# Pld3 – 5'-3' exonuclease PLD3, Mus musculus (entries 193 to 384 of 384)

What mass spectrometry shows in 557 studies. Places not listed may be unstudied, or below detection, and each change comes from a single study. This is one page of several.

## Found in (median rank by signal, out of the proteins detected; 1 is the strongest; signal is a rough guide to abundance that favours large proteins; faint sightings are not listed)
left ventricle	#3000 of 5000 (2 studies, 2600 to 3500)
nucleus pulposus	#2800 of 4300 (1 study)
intestine	#3800 of 7600 (3 studies, 2800 to 4300)
liver endothelial cells	#2800 of 4100 (1 study)
LM3 cells	#3400 of 5800 (1 study)
small intestine	#3700 of 6900 (1 study)
activated splenocytes	#3200 of 5000 (1 study)
ileum	#3600 of 6100 (1 study)
lung fibroblasts	#3900 of 7100 (1 study)
spinal cord neural stem cells	#3500 of 5400 (1 study)
proximal colon	#3700 of 5900 (1 study)
retinal progenitor cells	#3300 of 4700 (1 study)
AML cells	#3600 of 5600 (1 study)
neocortex	#3500 of 5100 (1 study)
B16-F10 cells	#4200 of 7400 (1 study)
immortalized macrophages	#3400 of 4900 (1 study)
spermatocytes	#4100 of 7000 (1 study)
spermatogonia	#4200 of 7300 (1 study)
gastruloids	#3500 of 5000 (1 study)
colon epithelial cells	#3900 of 6200 (2 studies, 2400 to 5400)
NSC-34 cells	#4000 of 6300 (1 study)
cancer-associated fibroblasts	#3800 of 5500 (1 study)
embryo head	#4700 of 7400 (1 study)
anterior presomitic mesoderm	#4800 of 7500 (1 study)
posterior presomitic mesoderm	#4800 of 7400 (1 study)
round spermatids	#4800 of 7000 (1 study)
somites	#5100 of 7500 (1 study)
Hepa 1-6 cells	#5200 of 7800 (1 study)

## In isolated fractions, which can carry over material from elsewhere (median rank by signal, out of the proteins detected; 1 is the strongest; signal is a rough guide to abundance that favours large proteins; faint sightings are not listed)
B16-F1R2 cells, extracellular vesicles	#110 of 1500 (1 study)
fibroblasts, culture medium	#240 of 1900 (2 studies, 220 to 260)
B16-F10 cells, extracellular vesicles	#240 of 1400 (2 studies, 170 to 310)
brain, peptide fraction (molecular weight cut-off filtrate)	#170 of 680 (1 study)
B16-F1 cells, extracellular vesicles	#260 of 1500 (1 study)
C2C12 cells, cytoplasm	#580 of 6900 (1 study)
hippocampus, P2 membrane fraction	#430 of 2900 (1 study)
hepatic stellate cells, cytosol	#460 of 3100 (1 study)
brain, extracellular vesicles	#360 of 1700 (4 studies, 310 to 570)
dermal microvascular endothelial cells, extracellular vesicles	#510 of 3300 (1 study)
bone marrow neutrophils, neutrophil extracellular traps	#610 of 4600 (1 study)
hippocampus, synaptosomes	#650 of 4000 (4 studies, 490 to 810)
cerebral cortex, synaptosomes	#870 of 6400 (2 studies, 560 to 1200)
frontal cortex, synaptosomes	#620 of 3000 (1 study)
cortical neuron soma, soma	#880 of 5800 (1 study)
bone marrow-derived macrophages, phagosomes	#560 of 2100 (1 study)
hepatic stellate cells, membranes	#750 of 3900 (1 study)
striatum, synaptosomes	#1200 of 7800 (1 study)
gonadal white adipocytes, culture medium	#1100 of 6900 (1 study)
cerebral cortex, cytosol	#1300 of 8200 (1 study)
bone marrow, membranes	#1400 of 8500 (1 study)
hippocampus, cytosol	#1500 of 7800 (1 study)
GT1-7 cells, light organelle pellet	#1000 of 3500 (1 study)
inferior colliculus, synaptosome-enriched P2 fraction	#1300 of 4700 (1 study)
brain microvessels, microvascular fragments	#1900 of 9100 (1 study)

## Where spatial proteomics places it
lysosome	E14TG2a cells

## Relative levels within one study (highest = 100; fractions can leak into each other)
brain 100, kidney 47, liver 45
lung 100, spleen 43, thymus 40
blastocyst 100, morula 50, MII oocytes 32, 8-cell embryo 28, down to late 2-cell embryo 20
cultured microglia 100, microglia 29, BV-2 cells 7
cerebral cortex 100, hippocampus 59, cerebellum 15
brain 100, liver 34, kidney 30
spleen 100, bone marrow 86, brain 53, stomach 27, down to skeletal muscle 5
paw skin 100, dorsal spinal cord 75, dorsal root ganglion 71, sciatic nerve 26
septum 100, hippocampus 82, striatum 73, frontal cortex 69, down to cerebellum 20
fractions of 4T1 cells: blebbisomes 100, motile vesicles 97, small extracellular vesicles 53, 2800 g pellet 43, down to large extracellular vesicles 34

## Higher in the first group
secreted proteins in concentrated culture supernatant of mouse 9091 pancreatic cancer cells; trametinib plus nintedanib (3 days) vs untreated: 3.1× (n=3)
secreted proteins in concentrated culture supernatant of mouse 9091 pancreatic cancer cells; trametinib plus nintedanib (7 days) vs untreated: 3.1× (n=3)
aorta of Ldlr-deficient mice; high-fat diet vs regular chow diet, 6 months: quantified only in HFD 6 months (n=4)
primary B cells from mouse lymph nodes, activated in culture; LPS + IL-4 stimulation vs naive: 4.5× (n=3)
primary B cells from mouse lymph nodes; activated vs naive: 5.8× (n=3)
CD19+ B cells sorted from lymph nodes of adult C57BL/6 mice; LPS and IL-4 (24 h) vs naive: 2.8× (n=3)
B cells purified from lymph nodes of adult C57BL/6 mice; anti-CD40 (40 h) vs naive: 1.9× (n=3)
B cells purified from lymph nodes of adult C57BL/6 mice; anti-CD40 + IL-4 (40 h) vs naive: 1.6× (n=3)
B cells purified from lymph nodes of adult C57BL/6 mice; anti-IgM (40 h) vs naive: 4.3× (n=3)
B cells purified from lymph nodes of adult C57BL/6 mice; anti-IgM + anti-CD40 (40 h) vs naive: 2.3× (n=3); this study has 2 more such comparisons
mouse Ba/F3 pro-B cells expressing JAK2 V617F; Ybx1 shRNA knockdown vs non-targeting shRNA: 1.6× (n=4)
mouse Ba/F3 cells expressing FLT3-ITD with the insertion in the juxtamembrane domain; quizartinib (24 h) vs untreated: 2.3× (n=4)
mouse Ba/F3 cells expressing FLT3-ITD with the insertion in the tyrosine kinase domain; quizartinib (24 h) vs untreated: 2.2× (n=4)
cytoplasmic fraction of bone marrow cells from INR leukemic mice co-cultured with bone marrow endothelial cells; Compound 27 Elovl1 inhibitor (5 days) vs vehicle: 2.4× (n=3)
membrane fraction of bone marrow cells from INR leukemic mice co-cultured with bone marrow endothelial cells; Compound 27 Elovl1 inhibitor (7 days) vs vehicle: 2.1× (n=3)
interscapular brown adipose tissue of mice; high-fat diet vs normal chow diet: 1.7× (n=4)
brown adipose tissue of mice; Emc3 knockout vs floxed control: 2× (n=3)
cortical membrane fraction of female B6C3F1/J mice, reconstituted in peptidiscs; APP transgenic vs wild type, both vehicle-treated: 1.9× (n=3)
cerebrospinal fluid of mice; A30P alpha-synuclein transgenic vs wild type, at 18 months of age: 2× (n=6)
cerebrospinal fluid of mice; 18 months vs 3 months of age, A30P transgenic: 2.8× (n=6)
cerebrospinal fluid of 3-month-old C57BL/6J mice; pexidartinib (PLX3397) microglia depletion vs untreated control: 4× (n=9)
EpCAM+ colonic epithelial cells sorted from distal colon of C57BL/6 mice; CRM12 C. rodentium-attached cells (6 dpi) vs uninfected: 1.3× (n=3)
cultured mouse cells with wild-type ZNG1; Beng50 vs untreated, wild-type cells: 1.7× (n=4)
mouse embryonic fibroblasts and early iPSC colonies during reprogramming with Yamanaka factors; CYLD-deficient vs wild-type, day 3 of reprogramming: 2.1× (n=3)
epididymal visceral white adipose tissue of mice; 8 weeks high-fat diet vs 8 weeks regular chow: 24× (n=5)
epididymal visceral white adipose tissue of mice; 4 weeks high-fat diet then 4 weeks chow vs 8 weeks regular chow: 63× (n=5)
mouse EPP2 pancreatic cancer cells with doxycycline-induced Cas9; Elp3 knockout vs control, both with 50 nM rapamycin: 1.7× (n=5)
mouse EPP2 pancreatic cancer cells with doxycycline-induced Cas9; 50 nM rapamycin (40 h) vs DMSO in Ctu1 knockout cells: 2× (n=5)
mouse EPP2 pancreatic cancer cells with doxycycline-induced Cas9; 50 nM rapamycin (40 h) vs DMSO in Elp3 knockout cells: 2.1× (n=5)
medium conditioned for 24 h by gonadal white adipose tissue adipocytes from high-fat-diet-fed mice; medium from Atg7 knockout adipocytes vs medium from wild type adipocytes, both on high-fat diet: 2.5× (n=4)
mouse H2.35 liver epithelial cells; 0.3 µM remdesivir plus 6 µM ivermectin vs infected DMSO control: 2.9× (n=3)
mouse H2.35 liver epithelial cells; 10 µM remdesivir vs infected DMSO control: 3.5× (n=3)
mouse H2.35 liver epithelial cells; remdesivir plus ivermectin vs 6 µM ivermectin alone, both infected: 2× (n=3)
heart tissue of mice; heterozygous Chchd10 mutant knock-in vs wild type: 1.4× (n=4)
mouse Hepa1-6 hepatoma cells; 6-AN/Cys@ZIF-8 (24 h) vs untreated: 1.7× (n=4)
primary hepatocytes isolated from mouse liver, cultured; Lrrc58 siRNA A vs scramble siRNA: 1.5× (n=5)
immortalized bone-marrow-derived macrophages from mice; Pam3CSK4 (100 ng/mL, 6 h) vs untreated: 2.4× (n=3)
immortalized bone-marrow-derived macrophages from mice; extracellular Kdo2-lipid A (1 ng/mL, 24 h) vs untreated: 2× (n=3)
immortalized bone-marrow-derived macrophages from mice; transfected Kdo2-lipid A (1 ng/mL, 24 h) vs untreated: 2× (n=3)
immortalized bone-marrow-derived macrophages from mice; Pam3CSK4 priming then transfected Kdo2-lipid A vs untreated: 3.6× (n=3)
immortalized bone-marrow-derived macrophages from mice; Pam3CSK4 priming then transfected lipid IVa vs untreated: 2.1× (n=3)
whole lenses of postnatal day 1 C57BL/6J mice; K6W-Ub transgenic vs wild type, at postnatal day 1: 1.5× (n=3)
liver of male C57BL/6 mice; CCl4 vs olive oil control: 1.3× (n=3)
cytoplasmic fraction of livers from 3-month-old C57BL/6 mice; hepatocyte-specific Atg7 knockout vs control: 1.9×
lung tissue of mice; bleomycin-induced fibrosis at day 28 vs healthy day 0: 2.3× (n=4)
lung tissue of mice; bleomycin vs saline, in Vcan heterozygous mice: 2.1× (n=3)
lung of adult C57BL/6J mice; bleomycin (21 days) vs PBS, in wild type: 1.4× (n=3)
quiescent primary lung fibroblasts from mice, grown to confluence in culture; 32 °C vs 37 °C, both in 350 mOsm/l medium: 1.8× (n=2)
cultured primary mouse mast cells; IL-4 vs untreated: 2× (n=4)
cultured primary mouse mast cells; IgE and IL-4 vs untreated: 2.6× (n=4)
cultured primary mouse mast cells; IgE and IL-33 vs untreated: 1.5× (n=4)
cultured primary mouse mast cells; IL-4 and IL-33 vs untreated: 4.4× (n=4)
cultured primary mouse mast cells; IgE, IL-4 and IL-33 vs untreated: 4.6× (n=4)
mouse embryonic fibroblast (MEF) cells; osmotic stress (sucrose 450 mosm/L, 24 h) vs control medium, both mock transfected: 2.5× (n=5)
mouse embryonic fibroblast (MEF) cells; osmotic stress (sucrose 450 mosm/L, 24 h) vs control medium, both Bpgm knockdown: 2.5× (n=5)
mouse MH22a hepatoma cells; tirapazamine-resistant subline (kept in 5 µM tirapazamine) vs parental line: 1.4× (n=3)
mouse oocytes and preimplantation embryos; morula vs 8-cell embryo: 1.7× (n=3)
MutuDC dendritic cell line from mouse; bafilomycin A1 vs mock: quantified only in BafA1 (n=3)
pancreatic islets of female mice; beta-cell Vps41 knockout vs floxed control: 2.1× (n=3)
primary myoblasts isolated from mouse gastrocnemius muscle and expanded in culture; ERK inhibitor (24 h) vs DMSO: 2.7× (n=3)
mouse RAW264.7 macrophage cell line; IFN-γ and LPS (24 h) vs untreated: 10× (n=3, technical repeats)
phagosomes isolated from RAW264.7 mouse macrophages; IFN-γ activation vs resting: 4.6× (n=3)
RAW264.7-Dox-Cas9 mouse macrophage cells with Cas9 induced by doxycycline; LPS vs untreated, in ROSA control knockout cells: 2× (n=3)
sorted male germ cells from mouse testis; round spermatids vs late diplotene spermatocytes: 1.7× (n=3)
sciatic nerve of 4-week-old male mice; spared nerve injury vs sham surgery, 14 days after: 1.5× (n=6)
splenic B cells from adult C57BL/6J mice; fluvastatin pre-treatment vs none, both LPS + IL-4 in cholesterol-free medium: 1.5× (n=4)
visceral white adipose tissue of adult male C57BL/6 mice; high-fat diet vs control diet: 4.4× (n=6)
visceral white adipose tissue of adult male C57BL/6 mice; high-fat diet in low responders vs control diet: 2.2× (n=6)

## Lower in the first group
3T3-L1 adipocytes differentiated in culture; Lactobacillus reuteri lysate vs untreated, day 2 of differentiation: 1.7× (n=4)
mouse 661W photoreceptor-derived cells; 50 uM H2O2 for 12 h vs untreated: 1.5× (n=3)
primary B cells from mouse lymph nodes, activated in culture; rapamycin vs no rapamycin, both with anti-IgM + anti-CD40 + IL-4: 1.8× (n=3)
splenic CD23+ B cells from mice, purified and stimulated in vitro; TLR9 ligand added vs none, in wild-type B cells stimulated with anti-IgM and anti-CD40: 1.3× (n=4)
splenic CD23+ B cells from mice, purified and stimulated in vitro; TLR9 ligand added vs none, in Rock1 knockout B cells stimulated with anti-IgM and anti-CD40: 1.4× (n=4)
FACS-sorted blood progenitor cells from mice; GATA-2 -77 enhancer mutant vs wild type: 4.5× (n=3)
bone marrow-derived macrophages from mice; LPS (24 h) vs untreated, wild type: 1.5× (n=3)
bone marrow-derived macrophages from mice; LPS (48 h) vs untreated, wild type: 2.2× (n=3)
bone marrow-derived macrophages differentiated in vitro with M-CSF from C57BL/6J mice; LPS (10 ng/ml, 24 h) vs untreated: 2× (n=4)
brain of mice; aged vs postnatal day 25: 4.7× (n=3)
anti-CD3-activated CD8 T cells from spleens of OT-I/Cas9 mice, expanded in culture; Tmed10 knockout vs non-targeting control sgRNA: 1.6× (n=6)
CD8+ T cells from wild-type mice; CD3/CD28 stimulation for 48 h vs not stimulated, Foxk1 knockout: 1.8× (n=4)
cytotoxic CD8+ T cells (CTL) generated in culture from P14 TCR-transgenic mouse lymphocytes; TCR restimulation (4 h) vs unstimulated: 3.1× (n=3)
mouse embryonic fibroblasts and early iPSC colonies during reprogramming with Yamanaka factors; day 3 vs day 0 of reprogramming, CYLD-deficient: 1.5× (n=3)
cultured early preimplantation embryos of mice; untreated culture for 12 h vs 0 h: 2.7× (n=2)
immortalized mouse embryonic fibroblasts; Clpp knockout vs control, both with non-targeting siRNA: 1.7× (n=3)
immortalized mouse embryonic fibroblasts; Lonp1 siRNA knockdown (48 h) vs non-targeting siRNA: quantified only in control (n=3)
immortalized mouse embryonic fibroblasts; Clpp knockout plus Lonp1 knockdown vs control: quantified only in control (n=3)
mouse embryonic stem cell-derived gastruloids; 120 h vs 0 h: 1.6× (n=3)
mouse H2.35 liver epithelial cells; MHV-A59 infection vs uninfected, both with DMSO vehicle: 3.2× (n=3)
RNA-crosslinked protein interface fraction (OOPS) of mouse iKras pancreatic ductal adenocarcinoma cells; Kras G12D induction (doxycycline 24 h) vs uninduced: 1.8× (n=6)
mini-gut organoids grown from mouse Lgr5+ intestinal stem cells in Matrigel; differentiated enterocyte-like state (Wnt inhibition with IWP-2) vs crypt-like state (Wnt stimulation with CHIR99021): 2× (n=3)
mini-gut organoids grown in Matrigel from mouse Lgr5+ intestinal stem cells; differentiated (Wnt inhibition, IWP-2) vs crypt-like (Wnt stimulation, CHIR99021): 2× (n=3)
kidney of C57BL/6J mice; 4 weeks vs 1 week of age: 1.7× (n=10)
liver tissue of adult male C57BL/6N mice on a high-fat diet vs liver tissue of adult male C57BL/6N mice on a chow diet; high-fat diet vs chow diet, both vehicle-treated: 2.1× (n=3)
liver of adult male C57BL/6J mice; high-fat diet vs normal chow diet: 2.6× (n=2)
liver of C57BL/6J mice; 4 weeks vs 1 week of age: 1.9× (n=10)
liver of mice; high-fat diet vs low-fat diet: 1.6× (n=5)
mouse macrophages in culture; Neisseria OMVs (50 µg/mL, 24 h) vs PBS: 1.7× (n=3)
mouse MBEC4 brain microvascular endothelial cells; low arginine vs normal arginine medium, both with DMSO: 2.9× (n=3)
mouse MBEC4 brain microvascular endothelial cells; low arginine vs normal arginine medium, both with GCN2iB: 2.6× (n=3)
allograft tumors of mouse melanoma cells grown in C57BL/6 mice; Ndufs4 knockout vs non-targeting control: 1.7× (n=4)
oocyte-like cells (mini-oocytes) induced in culture from mouse embryonic stem cells vs fully grown oocytes collected from ovaries of mice; 4F mini-oocytes (day 21) vs in vivo fully grown oocytes: 1.6× (n=3)
purified monocytic myeloid-derived suppressor cells differentiated ex vivo from bone marrow of C57BL/6 mice vs ex vivo differentiated bone marrow-derived myeloid cells of C57BL/6 mice cultured in B16F0-MCSF conditioned medium; monocytic MDSC vs TAM: 20× (n=3)
NIH3T3 mouse fibroblast stable clones expressing human Erk1; Erk1 R84S vs wild-type Erk1, day 3: 1.8× (n=3)
sciatic nerve of C57BL/6J mice; 14-week-old vs 4-week-old females: 1.6× (n=3)

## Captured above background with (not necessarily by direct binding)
APEX2 proximity-labelling streptavidin pull-downs from mouse C2C12 myoblasts; Twinkle-K320E-APEX2 vs empty vector: quantified only in K320E-APEX2 (n=3)
biotin-labeled proteins enriched from mouse cerebellum after in vivo photo-proximity labeling with GRID2 nanobody Nb381-DBF and labeling reagent 2; light irradiation (100 mA) vs no light: quantified only in light 100 mA (n=2)
anti-HA pull-downs from immortalized mouse embryonic fibroblasts; LysoTag lysosome IP vs mock IP, wild-type VPS35: 47× (n=6)
anti-HA pull-downs from immortalized mouse embryonic fibroblasts; LysoTag lysosome IP vs mock IP, VPS35 D620N: 43× (n=6)
anti-HA pull-downs from homozygous VPS35 D620N knock-in mouse embryonic fibroblasts; LysoTag lysosome IP vs mock IP: 19× (n=6)
lysosomal immunoprecipitates from doxycycline-inducible Cas9 mouse embryonic fibroblasts expressing TMEM192 tags; TMEM192-3xHA Lyso-IP vs TMEM192-2xFlag control IP: 3.9× (n=4)
phagosome lumen proximity-labeling pull-downs from immortalized mouse bone marrow-derived macrophages; HRP-coated E. coli phagosome labeling vs unlabeled E. coli control: quantified only in HRP E. coli (n=3)
lysosome immunoprecipitates from liver of adult mice; LysoTag (L+) lysosome IP vs control (L-) IP: 54× (n=3)
anti-HA lysosome immunoprecipitates from mouse Neuro-2a neuroblastoma cells; TMEM192-3xHA anti-HA LysoIP vs untagged background, cells without human APOE: 35× (n=3)
anti-HA lysosome immunoprecipitates from mouse Neuro-2a neuroblastoma cells; TMEM192-3xHA anti-HA LysoIP vs untagged background, cells expressing human APOE3: 31× (n=3)
anti-HA lysosome immunoprecipitates from mouse Neuro-2a neuroblastoma cells; TMEM192-3xHA anti-HA LysoIP vs untagged background, cells expressing human APOE4: 25× (n=3)

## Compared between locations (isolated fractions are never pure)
extracellular vesicles from mouse 4T1 breast cancer cells; MoVes vs small EVs: 2× higher (n=3)
extracellular vesicles from mouse 4T1 breast cancer cells; MoVes vs large EVs: 2.4× higher (n=3)
Mus musculus brain; MDVs vs parental mitochondria, PINK1 wild-type: 3.2× higher (n=3)
Mus musculus; brain capillary fraction vs whole brain lysate: 2.3× lower (n=4)
Mus musculus; isolated brain endothelial cells vs full brain tissue: 1.9× lower (n=4)
Mus musculus; cerebellum vs frontal cortex: 3.4× lower (n=8)
Mus musculus; dentate gyrus granule cells vs CA pyramidal cells: 2.1× lower (n=2)
Mus musculus; kidney vs brain: 2.1× lower (n=2)
Mus musculus; kidney vs brain: 3.4× lower (n=2)
Mus musculus; liver vs brain: 2.2× lower (n=2)
Mus musculus; liver vs brain: 3× lower (n=2)
Mus musculus T-cell blasts; exosomes vs parental cell lysate: 1.9× higher (n=3)
Mus musculus T-cell blasts; CD8+ vs CD4+ T-cell blast lysate: 1.7× higher (n=3)